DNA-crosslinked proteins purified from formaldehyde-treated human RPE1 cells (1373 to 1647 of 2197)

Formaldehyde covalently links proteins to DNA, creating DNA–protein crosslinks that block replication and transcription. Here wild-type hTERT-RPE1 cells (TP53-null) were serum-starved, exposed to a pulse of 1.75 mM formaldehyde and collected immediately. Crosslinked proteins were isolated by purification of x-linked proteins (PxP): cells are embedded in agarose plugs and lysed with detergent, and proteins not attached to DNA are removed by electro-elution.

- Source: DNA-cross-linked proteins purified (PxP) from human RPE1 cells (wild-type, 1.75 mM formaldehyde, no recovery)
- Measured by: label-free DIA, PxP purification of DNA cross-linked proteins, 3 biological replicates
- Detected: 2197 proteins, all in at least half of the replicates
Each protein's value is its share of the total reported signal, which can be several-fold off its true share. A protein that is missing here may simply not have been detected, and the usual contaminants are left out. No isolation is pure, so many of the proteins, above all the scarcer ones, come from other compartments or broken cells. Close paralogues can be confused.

rank	symbol	amount (ppm)	found_in	annotated_in
1373	CNP	30	3/3	membrane and melanosome
1374	RABGGTB	30	3/3	
1375	MIDEAS	30	3/3	nucleus
1376	ZC3H4	30	3/3	chromosome
1377	SRM	30	2/3	
1378	WDR44	30	3/3	cytoplasm and cytosol
1379	PGRMC2	30	2/3	membrane and nucleus
1380	OTUD4	30	3/3	cytoplasm and nucleus
1381	UBE2M	30	3/3	
1382	DNAJA1	30	2/3	membrane and cytoplasm
1383	BUD31	30	2/3	nucleus
1384	RAB21	30	3/3	endoplasmic reticulum and Golgi
1385	TMEM263	30	3/3	membrane
1386	ALDH7A1	30	2/3	cytoplasm and cytosol
1387	TRIOBP	30	2/3	nucleus and cytoplasm
1388	CHD3	30	3/3	nucleus and pml body
1389	ST13	30	2/3	cytoplasm
1390	RAB2A	30	3/3	endoplasmic reticulum and melanosome
1391	WAPL	30	3/3	nucleus and chromosome
1392	ITPA	30	3/3	cytoplasm
1393	CCDC6	29	2/3	cytoplasm and cytoskeleton
1394	SETD2	29	2/3	nucleus and chromosome
1395	SRP68	29	3/3	cytoplasm and nucleus
1396	PPP1R18	29	3/3	cytoplasm and cytoskeleton
1397	UBQLN1	29	3/3	cytoplasm and nucleus
1398	THOC2	29	3/3	nucleus and cytoplasm
1399	AKR1C3	29	2/3	cytoplasm
1400	GEMIN5	29	3/3	nucleus and nucleoplasm
1401	CILP	29	3/3	secreted and extracellular space
1402	MCM6	29	3/3	nucleus and chromosome
1403	CDH13	29	3/3	cell membrane and cytoplasm
1404	CHD2	29	3/3	nucleus
1405	ESF1	29	3/3	nucleus and nucleolus
1406	DCUN1D5	29	3/3	nucleus and cytoplasm
1407	RASGRP2	29	2/3	cytoplasm and cytosol
1408	ARFGAP3	29	3/3	cytoplasm and Golgi
1409	NEDD4	29	2/3	cytoplasm and nucleus
1410	NUP210	29	3/3	nucleus and nuclear pore complex
1411	NOSIP	29	3/3	cytoplasm and nucleus
1412	ERAP1	29	3/3	endoplasmic reticulum
1413	ZNF326	29	3/3	nucleus
1414	FBLIM1	29	2/3	cell junction and focal adhesion
1415	USP48	29	3/3	cytoplasm and nucleus
1416	ADD1	28	3/3	cytoplasm and cytoskeleton
1417	NPLOC4	28	2/3	cytoplasm and cytosol
1418	CDC5L	28	3/3	nucleus and cytoplasm
1419	FOXK1	28	3/3	nucleus and cytoplasm
1420	ARCN1	28	3/3	cytoplasm and Golgi
1421	NXF1	28	3/3	nucleus and nucleoplasm
1422	SRPK1	28	3/3	cytoplasm and nucleus
1423	NUP155	28	3/3	nucleus and nuclear pore complex
1424	EXOSC9	28	3/3	cytoplasm and nucleus
1425	RBM15	28	3/3	nucleus and nucleoplasm
1426	HDAC2	28	2/3	nucleus and cytoplasm
1427	LANCL2	28	3/3	nucleus and cytoplasm
1428	STK39	28	3/3	cytoplasm and nucleus
1429	NUP107	28	3/3	nucleus and nuclear pore complex
1430	SLC16A3	28	2/3	cell membrane and basolateral cell membrane
1431	SNX1	28	3/3	endosome membrane and Golgi
1432	PSMD11	28	2/3	nucleus and cytoplasm
1433	ITGA1	28	2/3	membrane
1434	UMPS	28	2/3	
1435	DHX37	28	3/3	nucleus and nucleolus
1436	BYSL	28	3/3	cytoplasm and nucleus
1437	NR3C1	28	2/3	cytoplasm and nucleus
1438	NUP50	28	2/3	nucleus and nuclear pore complex
1439	SLFN5	27	2/3	
1440	SNW1	27	2/3	nucleus
1441	UBAP2	27	2/3	nucleus and chromosome
1442	XPO5	27	3/3	nucleus and cytoplasm
1443	SCAF4	27	3/3	nucleus
1444	RAP2C	27	3/3	cytoplasm and recycling endosome membrane
1445	NCAPH	27	3/3	nucleus and cytoplasm
1446	DCK	27	3/3	nucleus
1447	UAP1	27	3/3	cytoplasm and cytosol
1448	IGFBP7	27	2/3	secreted
1449	MDN1	27	3/3	nucleus and nucleolus
1450	PSME2	27	3/3	
1451	RBM33	27	3/3	nucleus and cytoplasm
1452	STRIP1	27	3/3	cytoplasm
1453	BRD2	27	2/3	nucleus and chromosome
1454	NUP133	27	3/3	nucleus and nuclear pore complex
1455	TXNL1	27	2/3	cytoplasm and nucleus
1456	NUP88	27	2/3	nucleus and nuclear pore complex
1457	PCNP	27	2/3	nucleus
1458	CMAS	27	2/3	nucleus
1459	SKP1	27	3/3	
1460	NKRF	27	3/3	nucleus and nucleolus
1461	EIF3I	27	3/3	cytoplasm
1462	ETFB	27	3/3	mitochondrion
1463	PDE12	27	3/3	mitochondrion
1464	ATP1B3	27	2/3	apical cell membrane and basolateral cell membrane
1465	MAVS	27	3/3	mitochondrion and peroxisome
1466	DDX31	27	2/3	nucleus and nucleolus
1467	PGM1	26	2/3	cytoplasm
1468	NAA50	26	2/3	cytoplasm and nucleus
1469	PDHB	26	2/3	mitochondrion
1470	PAFAH1B1	26	3/3	cytoplasm and cytoskeleton
1471	SNRPA	26	3/3	nucleus
1472	PUF60	26	2/3	nucleus
1473	WDFY1	26	2/3	early endosome
1474	KIF2A	26	3/3	cytoplasm and cytoskeleton
1475	IDE	26	3/3	cytoplasm and cytosol
1476	ARHGEF1	26	2/3	cytoplasm and membrane
1477	PBK	26	2/3	
1478	TRAP1	26	2/3	mitochondrion
1479	PSMB5	26	3/3	cytoplasm and nucleus
1480	PPIF	26	3/3	mitochondrion
1481	KIF14	26	3/3	nucleus and cytoplasm
1482	FRYL	26	3/3	
1483	RAB11FIP5	26	3/3	cytoplasm and recycling endosome membrane
1484	DIAPH3	26	3/3	cytoplasm and nucleus
1485	PKN2	26	3/3	cytoplasm and nucleus
1486	ARFGEF1	26	3/3	cytoplasm and perinuclear region
1487	HPRT1	26	2/3	cytoplasm
1488	PABPN1/BCL2L2	26	2/3	nucleus and cytoplasm
1489	CIP2A	26	3/3	cytoplasm and chromosome
1490	ARPC5	25	3/3	cytoplasm and cytoskeleton
1491	DDOST	25	2/3	endoplasmic reticulum
1492	ARPC2	25	2/3	cytoplasm and cytoskeleton
1493	SMARCA2	25	3/3	nucleus
1494	SERPINE1	25	2/3	secreted
1495	APMAP	25	2/3	membrane
1496	APOE	25	3/3	secreted and extracellular space
1497	STAU1	25	3/3	cytoplasm and rough endoplasmic reticulum
1498	KMT2A	25	3/3	nucleus
1499	CAPN1	25	3/3	cytoplasm and cell membrane
1500	NUP205	25	3/3	nucleus and nuclear pore complex
1501	POLR1A	25	3/3	nucleus and nucleolus
1502	MMP14	25	2/3	cell membrane and melanosome
1503	SAE1	25	2/3	nucleus
1504	CD58	25	2/3	cell membrane
1505	RPS6KA1	25	3/3	nucleus and cytoplasm
1506	ATG3	25	3/3	cytoplasm
1507	DNAJA2	25	2/3	membrane
1508	RAB1A	25	3/3	Golgi and endoplasmic reticulum
1509	CCDC9B	25	3/3	
1510	NUP93	25	3/3	nucleus and nuclear pore complex
1511	TRIM16	25	2/3	cytoplasm
1512	ATXN2	25	3/3	cytoplasm
1513	PTK7	24	3/3	membrane and cell junction
1514	HLA-A	24	3/3	cell membrane and endoplasmic reticulum
1515	MCMBP	24	3/3	nucleus
1516	TPP2	24	3/3	cytoplasm and nucleus
1517	RBPJ	24	3/3	nucleus and cytoplasm
1518	OGFR	24	3/3	cytoplasm and nucleus
1519	ACACA	24	3/3	cytoplasm and cytosol
1520	NSA2	24	3/3	nucleus and nucleolus
1521	IK	24	2/3	nucleus and nucleoplasm
1522	LRRFIP2	24	2/3	
1523	NAA10	24	2/3	cytoplasm and nucleus
1524	GPD2	24	2/3	mitochondrion
1525	PPP4R1	24	3/3	
1526	MTAP	24	3/3	cytoplasm and nucleus
1527	PAK2	24	3/3	cytoplasm and nucleus
1528	NDUFV3	24	3/3	mitochondrion
1529	GLUD1	24	2/3	mitochondrion and endoplasmic reticulum
1530	BAZ1A	24	3/3	nucleus
1531	CORO1B	24	2/3	cytoplasm and cytoskeleton
1532	PARVB	24	2/3	cell junction and focal adhesion
1533	ZNF292	24	3/3	nucleus
1534	KPNA1	24	3/3	cytoplasm and nucleus
1535	DYNC1LI2	24	2/3	cytoplasm and cytoskeleton
1536	IARS2	24	3/3	mitochondrion
1537	EIF2A	24	2/3	
1538	CPOX	24	2/3	mitochondrion
1539	AMPD2	24	2/3	
1540	CTSH	24	3/3	lysosome
1541	NQO2	24	2/3	cytoplasm
1542	EDF1	23	3/3	cytoplasm and nucleus
1543	UGGT1	23	2/3	endoplasmic reticulum
1544	DOCK1	23	2/3	cytoplasm and membrane
1545	SRCAP	23	3/3	nucleus
1546	TUBB6	23	3/3	cytoplasm and cytoskeleton
1547	AHCYL1	23	2/3	endoplasmic reticulum and cytoplasm
1548	GPX4	23	3/3	mitochondrion and cytoplasm
1549	PACS1	23	2/3	Golgi
1550	PLXNB2	23	2/3	cell membrane
1551	PRKACA/PRKACB	23	2/3	cytoplasm and cell membrane
1552	MRPS2	23	3/3	mitochondrion
1553	ATP5PO	23	2/3	mitochondrion
1554	FHIP2A	23	2/3	
1555	PRMT5	23	3/3	cytoplasm and nucleus
1556	BBX	23	2/3	nucleus
1557	GLA	23	2/3	lysosome
1558	DRG1	23	2/3	nucleus and cytoplasm
1559	DPP4	23	2/3	secreted and cell membrane
1560	RRP7A	23	3/3	nucleus and nucleolus
1561	SNAP23	23	2/3	cell membrane and synapse
1562	FHOD1	23	2/3	cytoplasm and cytoskeleton
1563	RBM4	23	2/3	nucleus and nucleolus
1564	RABGAP1	23	3/3	cytoplasm and cytosol
1565	YWHAH	23	3/3	
1566	RHOG	23	3/3	cell membrane
1567	EXOC4	22	3/3	midbody and midbody ring
1568	PVR	22	2/3	cell membrane and secreted
1569	ARHGEF28	22	3/3	cytoplasm and cell membrane
1570	GOLM2	22	3/3	membrane
1571	EHD3	22	3/3	recycling endosome membrane and cell membrane
1572	SIN3A	22	2/3	nucleus and nucleolus
1573	ARHGEF10	22	3/3	
1574	PPID	22	2/3	cytoplasm and nucleus
1575	FAM98A	22	2/3	
1576	STAG1	22	3/3	nucleus and chromosome
1577	RBM27	22	3/3	cytoplasm and nucleus
1578	NOL10	22	2/3	nucleus and nucleolus
1579	DNM2	22	2/3	cytoplasm and cytoskeleton
1580	PFN2	22	3/3	cytoplasm and cytoskeleton
1581	RUVBL2	22	2/3	nucleus and nucleoplasm
1582	AXL	22	3/3	cell membrane
1583	TWF2	22	3/3	cytoplasm and cytoskeleton
1584	ANLN	22	3/3	nucleus and cytoplasm
1585	PEAK1	22	3/3	cytoplasm and cytoskeleton
1586	MAP4K5	22	3/3	cytoplasm
1587	RBM6	22	2/3	nucleus
1588	P3H1	22	2/3	endoplasmic reticulum and secreted
1589	PITRM1	22	3/3	mitochondrion
1590	BTAF1	22	2/3	nucleus
1591	EHBP1	22	2/3	cytoplasm and membrane
1592	EIF4H	22	2/3	cytoplasm and perinuclear region
1593	VPS4A	22	2/3	late endosome membrane and midbody
1594	SPEN	21	3/3	nucleus
1595	TIA1	21	3/3	nucleus and cytoplasm
1596	ERCC6	21	3/3	nucleus
1597	ACBD3	21	2/3	Golgi and mitochondrion
1598	MRPL3	21	2/3	mitochondrion
1599	RRP9	21	2/3	nucleus and nucleolus
1600	SLC30A1	21	2/3	cell membrane and basolateral cell membrane
1601	EPG5	21	3/3	cytoplasm and perinuclear region
1602	USP15	21	3/3	cytoplasm and nucleus
1603	TOR1AIP1	21	2/3	nucleus
1604	DFFA	21	3/3	cytoplasm
1605	RAB3GAP1	21	3/3	cytoplasm and endoplasmic reticulum
1606	EIF4A2	21	2/3	
1607	GOLGA3	21	3/3	cytoplasm and Golgi
1608	ASCC3	21	3/3	nucleus and cytoplasm
1609	AP2A2	21	2/3	cell membrane and membrane
1610	PHF2	21	3/3	nucleus and nucleolus
1611	DGKA	21	2/3	cytoplasm and cytosol
1612	VAPB	21	2/3	endoplasmic reticulum
1613	APEH	21	2/3	cytoplasm
1614	TMEM106B	21	2/3	late endosome membrane and lysosome
1615	KIAA1671	21	3/3	
1616	PHLDB2	21	2/3	cytoplasm and cell cortex
1617	SEC23A	21	3/3	cytoplasmic vesicle and copii-coated vesicle membrane
1618	PYGL	21	2/3	cytoplasm and cytosol
1619	SRPRA	21	2/3	endoplasmic reticulum
1620	NID2	20	2/3	secreted and extracellular space
1621	SDHB	20	2/3	mitochondrion
1622	PRCP	20	2/3	lysosome
1623	ACO2	20	2/3	mitochondrion
1624	POGZ	20	3/3	nucleus and chromosome
1625	ALDH8A1	20	2/3	cytoplasm
1626	ZFP62	20	2/3	nucleus
1627	PARN	20	2/3	nucleus and cytoplasm
1628	FRG1	20	2/3	nucleus and cajal body
1629	ZNF512B	20	3/3	nucleus
1630	CAP2	20	2/3	cell membrane
1631	USP5	20	3/3	cytoplasm and stress granule
1632	TM9SF3	20	2/3	membrane
1633	NFKB2	20	2/3	nucleus and cytoplasm
1634	PPP2CA	20	2/3	cytoplasm and nucleus
1635	TXNDC17	20	3/3	cytoplasm
1636	STK24	20	2/3	cytoplasm and nucleus
1637	ARAP1	20	3/3	cytoplasm and Golgi
1638	OGT	20	2/3	nucleus and cytoplasm
1639	DNAH8	20	3/3	cytoplasm and cytoskeleton
1640	MARF1	20	3/3	peroxisome
1641	RAB3GAP2	20	3/3	cytoplasm and endoplasmic reticulum
1642	SERPINB6	20	3/3	cytoplasm
1643	VCPIP1	20	2/3	nucleus and cytoplasm
1644	DCAF13	20	3/3	nucleus and nucleolus
1645	GPC1	20	2/3	cell membrane and endosome
1646	MORF4L1	20	2/3	nucleus
1647	URB1	20	3/3	nucleus and nucleolus